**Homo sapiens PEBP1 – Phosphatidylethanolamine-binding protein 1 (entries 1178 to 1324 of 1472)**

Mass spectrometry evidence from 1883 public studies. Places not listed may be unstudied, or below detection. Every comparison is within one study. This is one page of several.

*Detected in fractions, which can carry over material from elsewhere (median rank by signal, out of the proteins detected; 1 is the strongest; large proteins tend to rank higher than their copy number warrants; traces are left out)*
  platelets, secretome: #380 of 1900 (1 study)
  ascites, extracellular vesicles: #340 of 1500 (1 study)
  H2228 cells, culture medium: #320 of 1300 (1 study)
  SU-DHL-5 cells, chromatin: #520 of 3400 (1 study)
  Ewing sarcoma xenograft tumors, plasma membrane (Homo sapiens with Mus musculus): #390 of 1800 (1 study)
  induced pluripotent stem cells, mitochondria-enriched membranes: #520 of 3300 (1 study)
  breast cancer bone metastatic cells, Dact1 condensates: #300 of 1100 (1 study)
  OMM2.5 cells, extracellular vesicles: #370 of 1600 (1 study)
  HAP1 cells, mitochondria: #490 of 2700 (1 study)
  middle frontal gyrus, membranes: #390 of 1700 (1 study)
  HEK293F cells, microsomes: #560 of 3500 (1 study)
  hemodialysis filter membrane eluate, eluate: #310 of 1000 (1 study)
  angular gyrus, sarkosyl-insoluble fraction: #840 of 7500 (1 study)
  kidney tubulointerstitium, extracellular matrix-enriched fraction: #390 of 1500 (1 study)
  cerebrospinal fluid, extracellular vesicles: #360 of 1300 (1 study)
  iPSC-derived cardiac fibroblast matrix, decellularized extracellular matrix: #760 of 5700 (1 study)
  Jurkat cells, extracellular vesicles: #650 of 4100 (2 studies, 220 to 1100)
  H1975 cells, culture medium: #350 of 1200 (1 study)
  skin, amyloid fibril extract: #440 of 1900 (1 study)
  HEK293T cells, mitochondria: #550 of 2800 (2 studies, 500 to 600)
  pancreatic cancer cell lines, cell surface: #620 of 3600 (1 study)
  Caco-2 cells, extracellular vesicles: #430 of 1700 (1 study)
  PANC-1 cells, extracellular vesicles: #530 of 2500 (1 study)
  HEK293T cells, extracellular vesicles: #510 of 2300 (4 studies, 310 to 630)
  HEK293 cells, mitochondria: #750 of 4900 (4 studies, 530 to 860)
  iPSC-derived cortical neurons, insoluble fraction: #620 of 3200 (1 study)
  HEK293T cells, culture medium: #440 of 1600 (1 study)
  MCF7 cells, extracellular vesicles: #580 of 2600 (1 study)
  HEK293 cells, nucleoplasm: #710 of 3700 (2 studies, 510 to 910)
  cerebral cortex, microvessels: #990 of 6100 (1 study)
  HIPEC cells, extracellular vesicles: #630 of 2200 (1 study)
  HIPEC cells, extracellular vesicles (Homo sapiens with Human betaherpesvirus 5): #640 of 2300 (1 study)
  SH-SY5Y cells, mitochondria: #730 of 3000 (1 study)
  breast adipose tissue, extracellular vesicles: #650 of 2300 (1 study)
  HEK293F cells, nucleus: #1000 of 5100 (1 study)
  umbilical vein endothelial cells, mitochondria (Homo sapiens with Acinetobacter baumannii): #710 of 2600 (1 study)
  U2OS cells, microtubule-enriched residue: #750 of 2800 (1 study)
  U2OS cells, mitochondrial membranes: #850 of 3600 (1 study)
  HBEC34-KT cells, culture medium: #1000 of 5000 (1 study)
  U2OS cells, mitochondria-enriched membranes: #890 of 3900 (1 study)
  K562 cells, mitochondria insoluble fraction: #790 of 2700 (1 study)
  16HBE14o- cells, microvesicles (Homo sapiens with Mycobacteroides abscessus): #1100 of 4500 (1 study)
  fetal cortex cerebroids, soluble ECM fraction: #840 of 2800 (1 study)
  K562 cells, NP-40-soluble fraction: #1200 of 5400 (1 study)
  RPE1 cells, chromatin: #1100 of 4600 (1 study)
  SK-N-AS cells, plasma membrane: #1100 of 4400 (1 study)
  Huh7 cells, cytoplasm: #1400 of 5700 (1 study)
  metastatic melanoma tissue, extracellular vesicles: #1500 of 6000 (1 study)

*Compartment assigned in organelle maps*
  cytosol: U2OS cells, NCI-H727 cells, Flp-In 293 cells, HFFF2 cells, HEK293 cells, SGBS adipocytes, SGBS preadipocytes, THP-1 cells, iNeurons, HaCaT cells, CFBE41o- cells, A549 cells
  cytoplasm: MRC-5 cells, fibroblasts, liver

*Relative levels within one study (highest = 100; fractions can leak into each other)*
  haematopoietic and lymphoid cancer cell lines 100, prostate cancer cell lines 62, large intestine cancer cell lines 47, autonomic ganglia cancer cell lines 47, down to thyroid cancer cells 16
  HCC1569 cells 100, MCF7 cells 88, HCC1187 cells 86, LCC2 cells 67, down to HCC1954 cells 52
  HCC1419 cells 100, MCF7 cells 90, T47D cells 89, BT-20 cells 73, down to SUM149PT cells 56
  cortical neurons 100, neural progenitor cells 40, induced pluripotent stem cells 34
  hepatocytes 100, Kupffer cells 7, liver sinusoidal endothelial cells 4, hepatic stellate cells 3
  ACHN cells 100, ECRF24 cells 87, Caki-1 cells 83, Caki-2 cells 57, down to A-498 cells 39
  KG-1a cells 100, Kasumi-1 cells 98, EOL-1 cells 89, NB4 cells 88, down to THP-1 cells 28
  SK-MEL-1 cells 100, G-361 cells 95, SK-MEL-3 cells 54, SH-4 cells 41, down to RPMI-7951 cells 22
  COG-LL-394h cells 100, TMD5 cells 96, COG-LL-355h cells 95, MHH-CALL-2 cells 91, down to RPMI-8402 cells 22
  TT cells 100, COR-L24 cells 69, KYSE-270 cells 15, SU.86.86 cells 7
  MIA PaCa-2 cells 100, AsPC-1 cells 97, PL45 cells 59, Hs 766T cells 50
  SK-N-AS cells 100, HEK293T cells 68, Jurkat cells 66, CAL-33 cells 46
  adipocytes 100, white adipose tissue 85, stromal vascular fraction 45
  HuH-1 cells 100, HepG2 cells 83, PLC/PRF/5 cells 49, Hep3B cells 48, down to HLE cells 10
  MCF7 cells 100, NCI-H1975 cells 86, BLM cells 82, Jurkat cells 78, down to LPS141 cells 48
  U266 cells extracellular vesicles 100, MM.1S cells extracellular vesicles 50, H929 cells extracellular vesicles 21
  AsPC-1 cells 100, MIA PaCa-2 cells 57, Panc 10.05 cells 46, PANC-1 cells 29, down to HPAC cells 22
  HepG2 cells 100, RKO cells 51, LNCaP cells 48, K562 cells 47, down to U2OS cells 15
  HuH-1 cells 100, HepG2 cells 83, PLC/PRF/5 cells 48, Hep3B cells 48, down to HLE cells 10
  astrocytes 100, GIN31 cells 82, GIN28 cells 60, GIN8 cells 43
  pancreatic stellate cells 100, PANC-1 and stellate cell co-culture 50, PANC-1 cells 46
  CaOV3 cells 100, SK-OV-3 cells 97, IGROV1 cells 92, OVSAHO cells 89, down to NIH:OVCAR-3 cells 26
  red blood cells 100, reticulocytes 46, bone marrow reticulocytes 41
  gastric tumor stroma 100, gastric tumor tissue immune cells 77, gastric tumor tissue 30
  fractions of neural stem cells: cytosol 100, whole 96, nucleus 17
  terminal ileum 100, proximal colon 47, distal colon 34
  fractions of aorta: whole extract 100, anion exchange early peak 7, anion exchange late peak 5
  fractions of aorta: whole extract 100, heparin cation exchange peak 22, anion exchange late peak 3
  fractions of MDA-MB-231 cells: large extracellular vesicles 100, blebbisomes 79, motile vesicles 73, small extracellular vesicles 36

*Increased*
  human 22Rv1 prostate cancer cells; PeS-9 (4 µM, 48 h) vs DMSO vehicle: 1.6x (n=3)
  human 22Rv1 prostate cancer cells vs human RWPE-1 benign prostate epithelial cells; 22Rv1 prostate cancer cells vs benign RWPE-1 cells, both in MEM: 2.8x (n=3)
  human A375 melanoma cells; gemcitabine (20 nM, 24 h) vs untreated: 1.9x (n=3)
  human A375 melanoma cells; vemurafenib (24 h) vs untreated: 1.6x (n=3)
  human A673 Ewing sarcoma cells with doxycycline-inducible EWSR1-FLI1 shRNA; doxycycline-induced EWSR1-FLI1 knockdown vs untreated: 1.7x (n=3)
  albumin-depleted amniotic fluid from pregnant women; about 31-33 weeks vs about 20 weeks of gestation: 1.7x (n=7)
  chromatin fraction of human BLaER1 cells; 24 h after induction vs uninduced, both DMSO vehicle: 1.6x (n=3)
  blood plasma fractions of elderly patients after depletion of abundant proteins; activated platelet-rich plasma vs platelet-poor plasma: 14x (n=32)
  human Calu-3 cells; SARS-CoV-2 infection (24 h) vs mock: 2.4x (n=3)
  engineered cardiac microtissues from human embryonic stem cell-derived cardiomyocytes and fibroblasts; hESC-macrophage engraftment vs no macrophages, day 3: 1.8x (n=7)
  human cerebral organoids derived from stem cells; day 43 vs day 0 of differentiation: 1.6x (n=4)
  human cerebral organoids derived from stem cells; day 70 vs day 0 of differentiation: 2.4x (n=4)
  human cerebral organoids derived from stem cells; day 120 vs day 0 of differentiation: 2.6x (n=4)
  cortical neurons differentiated from human induced pluripotent stem cells vs neural progenitor cells differentiated from human induced pluripotent stem cells; neurons vs neural progenitor cells: 2.4x (n=6)
  10-week cortical organoids differentiated from human induced pluripotent stem cells vs human induced pluripotent stem cells (UCLiOO017-A-1 line); cortical organoids (IDMA medium) vs undifferentiated iPSCs: 1.9x (n=3)
  cultured human cells (FamC set); Torin vs DMSO: 1.3x (n=4)
  cultured human cells; FBL knockdown vs scrambled control, 48 h: 1.4x (n=3)
  cultured human cells; FBL knockdown vs scrambled control, 96 h: 1.5x (n=3)
  normal human dermal fibroblasts cultured in vitro; conversion into adipocyte-like cells vs non-converted fibroblasts: 1.7x (n=6)
  adipocytes differentiated in culture from stromal vascular fraction cells of human subcutaneous adipose tissue; rosiglitazone vs solvent control: 3.6x (n=7)
  human EW-7 Ewing sarcoma cells with doxycycline-inducible EWSR1-FLI1 shRNA; doxycycline-induced EWSR1-FLI1 knockdown vs untreated: 1.5x (n=3)
  human HCC827 lung adenocarcinoma cells; gefitinib-resistant HCC827/GR vs parental HCC827: 4.1x (n=3)
  human HCT116 colorectal cancer cells; CSC-enriched spheroids in serum-free 3D culture vs adherent parental cells in serum-containing medium: 1.7x (n=3)
  extracellular vesicles from human HEK-293T cells; TSPAN2 overexpression vs CD63 overexpression: 1.7x (n=3)
  human induced pluripotent stem cells undergoing hepatogenic differentiation; day 12 of HC3X differentiation vs day 0 undifferentiated: 1.9x (n=4)
  human induced pluripotent stem cells undergoing hepatogenic differentiation; day 20 of HC3X differentiation vs day 0 undifferentiated: 3.4x (n=4)
  human hTERT RPE-1 retinal pigment epithelial cells; ionizing radiation-induced senescence vs proliferating cells: 1.6x (n=4)
  NP-40-insoluble fraction of human IMR90 lung fibroblasts; replicative senescent vs proliferative: 1.7x (n=4)
  H9 human embryonic stem cells differentiating into induced neurons by NGN2 induction; day 10 vs day 0 of neuronal differentiation: 1.6x (n=2)
  H9 human embryonic stem cells differentiating into induced neurons by NGN2 induction; day 12 vs day 0 of neuronal differentiation: 1.6x (n=2)
  human iPSC-derived NGN2-induced glial-free excitatory neurons (igNeurons) differentiated from iPSCs; day 40 neurons vs undifferentiated iPSCs: 2.1x (n=3)
  human KOLF2.1J iPSCs differentiated into neurons in culture; day 10 of neuronal differentiation vs undifferentiated iPSCs: 1.7x (n=5)
  human KOLF2.1J iPSCs differentiated into neurons in culture; day 14 of neuronal differentiation vs undifferentiated iPSCs: 3.2x (n=5)
  human KOLF2.1J iPSCs differentiated into neurons in culture; day 21 of neuronal differentiation vs undifferentiated iPSCs: 4.2x (n=5)
  human KOLF2.1J iPSCs differentiated into neurons in culture; day 28 of neuronal differentiation vs undifferentiated iPSCs: 4.4x (n=5)
  human Ff-I01 iPSCs differentiated into hepatocyte-like cells in 2D culture; day 21 of differentiation vs day 0 iPSCs: 2.1x (n=3)
  human jejunal enteroids derived from adult stem cells; basal-out suspension culture vs Matrigel culture, both in differentiation medium for 6 days: 1.8x (n=4)
  human jejunal enteroids derived from adult stem cells; apical-out suspension culture vs Matrigel culture, both in differentiation medium for 6 days: 3.3x (n=4)
  lysosomes isolated by Lyso-IP from human K562 CRISPRi cells (total lysosomal extract); ATP6V1E1 knockdown vs non-targeting control: 1.7x (n=3)
  fresh-frozen tumour tissue from patients with liver or bile duct cancers; hepatocellular carcinoma vs intrahepatic cholangiocarcinoma on normal liver: 1.8x (n=6)
  human LNCaP prostate cancer cells vs human RWPE-1 benign prostate epithelial cells; LNCaP prostate cancer cells vs benign RWPE-1 cells, both in MEM: 3.2x (n=3)
  human LUHMES cells differentiated towards neurons in culture; day 15 of differentiation vs day 0, wild type: 1.5x (n=3)
  human MCF7 breast cancer cells; STARD7 shRNA knockdown vs control shRNA: 2.3x (n=3)
  human MDA-MB-231 breast cancer cells; palbociclib (7 days) vs DMSO, in serum-containing medium: 1.4x (n=2)
  human MDA-MB-231 breast cancer cells; palbociclib (7 days) vs DMSO, serum-free medium for the last 24 h: 1.5x (n=3)
  serum-free culture medium of human MDA-MB-231 breast cancer cells; palbociclib (7 days) vs DMSO: 1.9x (n=3)
  WHO grade I meningioma tumour tissue from patients; formalin-fixed paraffin-embedded vs fresh frozen preservation: 2x (n=8)
  human MO3.13 oligodendroglial cell line; PMA (96 h) vs untreated: 1.6x (n=3)
  iPSC-derived neural stem cells from human donors; 3D neurosphere culture vs 2D monolayer culture: 1.4x (n=5)
  hSYN1::dTomato-positive cells FACS-sorted from telencephalic organoids grown from human H9 dual reporter stem cells; day 120 vs day 40 in hSYN1::dTomato+ neurons: 1.3x (n=3)
  human PANC-1 pancreatic cancer cells; RMC-7977 (168 h) vs DMSO: 1.6x (n=3)
  human erythrocytes isolated from peripheral blood vs human circulating reticulocytes isolated from peripheral blood; erythrocytes vs circulating reticulocytes: 2.3x (n=4)
  human ReNcell neural stem cells differentiated into neurons; day 8 vs day 0 of neuronal induction, 2D culture: 1.5x (n=2)
  human ReNcell neural stem cells differentiated into neurons; day 18 vs day 0 of neuronal induction, 2D culture: 1.4x (n=2)
  formalin-fixed paraffin-embedded soft tissue sarcoma tumours from patients; synovial sarcoma vs undifferentiated pleomorphic sarcoma: 2.2x (n=8)
  postoperative abdominal drain fluid from patients after pancreatic surgery; postoperative leakage vs no leakage, day 1 after surgery: 1.5x (n=14)
  human SW1222 colorectal cancer cells; hypoxia vs normoxia, both at pH 7.4: 1.5x (n=3)
  urine of people in living kidney transplantation; recipients 1 year after transplantation vs donors before transplantation: 2.2x (n=4)
  tissue-engineered human veins; reconditioning with whole blood vs decellularized: 2.2x (n=15)

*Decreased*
  ascending colon biopsies from pediatric patients; ulcerative colitis affected area vs control: 1.8x (n=30)
  human ASC/TERT1 adipose-derived mesenchymal stem cells carrying an empty vector; osteogenic induction for 14 days vs growth medium (day 0), mock control cells: 1.6x (n=3)
  primary B cells isolated from human peripheral blood and cultured; EBV infection (2 days) vs uninfected: 1.6x (n=3)
  primary B cells isolated from human peripheral blood and cultured; EBV infection (4 days) vs uninfected: 2.1x (n=3)
  primary B cells isolated from human peripheral blood and cultured; EBV infection (7 days) vs uninfected: 2.2x (n=3)
  primary B cells isolated from human peripheral blood and cultured; EBV infection (14 days) vs uninfected: 2.2x (n=3)
  primary B cells isolated from human peripheral blood and cultured; EBV infection (28 days) vs uninfected: 2.2x (n=3)
  human carotid artery tissue; complicated lesion vs atheromatous plaque: 2.4x (n=5)
  primary chronic lymphocytic leukemia B cells from peripheral blood of patients, cultured ex vivo; 96 h after BCR stimulation vs before stimulation: 1.5x (n=6)